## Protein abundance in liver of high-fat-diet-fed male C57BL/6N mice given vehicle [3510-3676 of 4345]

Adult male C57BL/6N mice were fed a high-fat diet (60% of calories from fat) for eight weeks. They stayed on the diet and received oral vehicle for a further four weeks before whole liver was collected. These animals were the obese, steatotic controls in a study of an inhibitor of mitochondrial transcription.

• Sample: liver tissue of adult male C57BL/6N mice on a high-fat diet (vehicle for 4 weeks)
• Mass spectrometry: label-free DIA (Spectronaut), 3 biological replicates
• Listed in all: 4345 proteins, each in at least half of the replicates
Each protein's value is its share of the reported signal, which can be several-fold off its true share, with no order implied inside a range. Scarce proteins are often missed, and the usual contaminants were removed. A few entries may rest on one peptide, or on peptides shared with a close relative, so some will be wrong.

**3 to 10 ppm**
Acyl-coenzyme A amino acid N-acyltransferase 2 (Acnat2); Acyl-coenzyme A thioesterase 9, mitochondrial (Acot9); Peroxisomal acyl-coenzyme A oxidase 3 (Acox3); Actin-related protein 10 (Actr10); Acylphosphatase-2 (Acyp2); Ankyrin-3 (Ank3); Apolipoprotein L 9b (Apol9b); DCC-interacting protein 13-alpha (Appl1); Ubiquitin-like protein ATG12 (Atg12); Autophagy protein 5 (Atg5); ATP synthase mitochondrial F1 complex assembly factor 1 (Atpaf1); Brain acid soluble protein 1 (Basp1); Mitochondrial chaperone BCS1 (Bcs1l); Phospholipid transfer protein C2CD2L (C2cd2l); CMRF35-like molecule 9 (Cd300lg); Cyclin-dependent kinase 9 (Cdk9); MICOS complex subunit Mic25 (Chchd6); Charged multivesicular body protein 2b (Chmp2b); Chromatin target of PRMT1 protein (Chtop); Cytosolic iron-sulfur assembly component 2A (Ciao2a); Tetranectin (Clec3b); CCR4-NOT transcription complex subunit 9 (Cnot9); 2',3'-cyclic-nucleotide 3'-phosphodiesterase (Cnp).
Conserved oligomeric Golgi complex subunit 6 (Cog6); COMM domain-containing protein 4 (Commd4); Catechol O-methyltransferase domain-containing protein 1 (Comtd1); Cytochrome c oxidase assembly protein COX19 (Cox19); C-reactive protein (Crp); Casein kinase II subunit alpha' (Csnk2a2); Cleavage stimulation factor subunit 2 (Cstf2); CBP80/20-dependent translation initiation factor (Ctif); CWF19-like protein 1 (Cwf19l1); Steroid 17-alpha-hydroxylase/17,20 lyase (Cyp17a1); D-2-hydroxyglutarate dehydrogenase, mitochondrial (D2hgdh); Probable ATP-dependent RNA helicase DDX23 (Ddx23); DENN domain-containing protein 4C (Dennd4c); Type I iodothyronine deiodinase (Dio1); Deoxyhypusine hydroxylase (Dohh); Dipeptidyl peptidase 9 (Dpp9); Protein dpy-30 homolog (Dpy30); Nondiscriminating glutamyl-tRNA synthetase EARS2, mitochondrial (Ears2); Zinc phosphodiesterase ELAC protein 2 (Elac2); Enolase-phosphatase E1 (Enoph1); Exocyst complex component 2 (Exoc2); Exocyst complex component 5 (Exoc5); Exosome complex component MTR3 (Exosc6).
Coagulation factor XII (F12); Protein FAM107B (Fam107b); Family with sequence similarity 98, member C (Fam98c); Phenylalanine--tRNA ligase, mitochondrial (Fars2); Squalene synthase (Fdft1); Four and a half LIM domains protein 1 (Fhl1); Dimethylaniline monooxygenase [N-oxide-forming] 4 (Fmo4); Ketosamine-3-kinase (Fn3krp); Protein farnesyltransferase/geranylgeranyltransferase type-1 subunit alpha (Fnta); Fascin (Fscn1); GA-binding protein alpha chain (Gabpa); Cyclin-G-associated kinase (Gak); GTPase-activating protein and VPS9 domain-containing protein 1 (Gapvd1); Glycolipid transfer protein (Gltp); Guanine nucleotide-binding protein G(q) subunit alpha (Gnaq); Golgi phosphoprotein 3 (Golph3); Golgi-associated PDZ and coiled-coil motif-containing protein (Gopc); Glycogen synthase kinase-3 beta (Gsk3b); GTP-binding protein 1 (Gtpbp1); Intracellular hyaluronan-binding protein 4 (Habp4); Holocytochrome c-type synthase (Hccs); Interferon-induced helicase C domain-containing protein 1 (Ifih1); Integrin-linked kinase-associated serine/threonine phosphatase 2C (Ilkap).
Iron-sulfur cluster assembly 1 homolog, mitochondrial (Isca1); Leucine carboxyl methyltransferase 1 (Lcmt1); LIM and senescent cell antigen-like-containing domain protein 1 (Lims1); Hepatic triacylglycerol lipase (Lipc); LIM domain only 7 (Lmo7); Endoplasmic reticulum junction formation protein lunapark (Lnpk); Protein LSM14 homolog A (Lsm14a); Luc7-like protein 3 (Luc7l3); Epididymis-specific alpha-mannosidase (Man2b2); Induced myeloid leukemia cell differentiation protein Mcl-1 homolog (Mcl1); Large ribosomal subunit protein mL48 (Mrpl48); Small ribosomal subunit protein uS11m (Mrps11); Small ribosomal subunit protein uS12m (Mrps12); Diphosphomevalonate decarboxylase (Mvd); N-alpha-acetyltransferase 30 (Naa30); N-acetylated-alpha-linked acidic dipeptidase 2 (Naalad2); N-acylneuraminate-9-phosphatase (Nanp); Ncbp2 antisense 2 (head to head) (Ncbp2as2); Protein NDRG1 (Ndrg1); N-terminal EF-hand calcium-binding protein 1 (Necab1); Nectin-1 (Nectin1); Nectin-2 (Nectin2); Negative elongation factor B (Nelfb).
Nuclear factor 1 X-type (Nfix); NHL repeat-containing protein 3 (Nhlrc3); 5'-nucleotidase domain-containing protein 1 (Nt5dc1); Nuclear pore complex protein Nup50 (Nup50); Nuclear RNA export factor 1 (Nxf1); ADP-ribose glycohydrolase OARD1 (Oard1); Metalloendopeptidase OMA1, mitochondrial (Oma1); ORM1-like protein 3 (Ormdl3); Oxidation resistance protein 1 (Oxr1); Partitioning defective 3 homolog (Pard3); Phosducin-like protein 3 (Pdcl3); Protein pelota homolog (Pelo); Pleiotropic regulator 1 (Plrg1); DNA-directed RNA polymerase II subunit RPB1 (Polr2a); Liprin-beta-1 (Ppfibp1); Inositol hexakisphosphate and diphosphoinositol-pentakisphosphate kinase (Ppip5k2); Protein phosphatase 1 regulatory subunit 3B (Ppp1r3b); Protein tyrosine phosphatase type IVA 2 (Ptp4a2/Ptp4a1); Rab3 GTPase-activating protein non-catalytic subunit (Rab3gap2); Ras-related protein Rab-4B (Rab4b); RNA-binding protein 42 (Rbm42); E3 ubiquitin-protein ligase RNF126 (Rnf126); E3 ubiquitin-protein ligase RNF14 (Rnf14).
Protein XRP2 (Rp2); RUN and FYVE domain-containing protein 1 (Rufy1); Protein S100-A16 (S100a16); SR-related and CTD-associated factor 8 (Scaf8/Scaf4); Sec1 family domain-containing protein 2 (Scfd2); Succinate dehydrogenase assembly factor 2, mitochondrial (Sdhaf2); Septin-4 (Septin4); Septin-8 (Septin8); Serine (or cysteine) peptidase inhibitor, clade B, member 6c (Serpinb6c); Endophilin-A2 (Sh3gl1); Nucleotide exchange factor SIL1 (Sil1); Superkiller complex protein 3 (Skic3); Excitatory amino acid transporter 2 (Slc1a2); Solute carrier family 22 member 7 (Slc22a7); Proton-coupled zinc antiporter SLC30A9, mitochondrial (Slc30a9); Cationic amino acid transporter 2 (Slc7a2); Solute carrier organic anion transporter family member 1A4 (Slco1a4); Protein-lysine N-trimethyltransferase SMYD5 (Smyd5); Beta-2-syntrophin (Sntb2); RNA polymerase II subunit A C-terminal domain phosphatase SSU72 (Ssu72); Cohesin subunit SA-2 (Stag2/Stag1); Signal transducer and transcription activator 6 (Stat6); Serine/threonine-protein kinase 25 (Stk25).
Syntaxin-18 (Stx18); TBC1 domain family member 8B (Tbc1d8b); Transforming growth factor-beta-induced protein ig-h3 (Tgfbi); Transportin-2 (Tnpo2); Torsin-2A (Tor2a); Trafficking protein particle complex 8 (Trappc8); tRNA (guanine(37)-N(1))-methyltransferase (Trmt5); Tetratricopeptide repeat protein 1 (Ttc1); Tetratricopeptide repeat protein 19, mitochondrial (Ttc19); Alpha-taxilin (Txlna); Ubiquitin-like modifier-activating enzyme 7 (Uba7); Ubiquitin-associated domain-containing protein 1 (Ubac1); Ubiquitin-conjugating enzyme E2 J1 (Ube2j1); Ubiquitin-conjugating enzyme E2 variant 3 (Uevld); Vesicle-associated membrane protein 2 (Vamp2); Vesicle-associated membrane protein 7 (Vamp7); Deubiquitinating protein VCPIP1 (Vcpip1); Vacuolar protein sorting-associated protein 53 homolog (Vps53); Vacuolar protein sorting-associated protein VTA1 homolog (Vta1); WD repeat-containing protein 82 (Wdr82); WD repeat-containing protein 91 (Wdr91); Protein YIF1A (Yif1a); Protein YIF1B (Yif1b).
Transcriptional repressor protein YY1 (Yy1); Zinc finger CCCH domain-containing protein 18 (Zc3h18); Palmitoyltransferase ZDHHC5 (Zdhhc5); Cytoplasmic 60S subunit biogenesis factor ZNF622 (Znf622); Zinc finger protein ZPR1 (Zpr1); Zinc finger ZZ-type and EF-hand domain-containing protein 1 (Zzef1).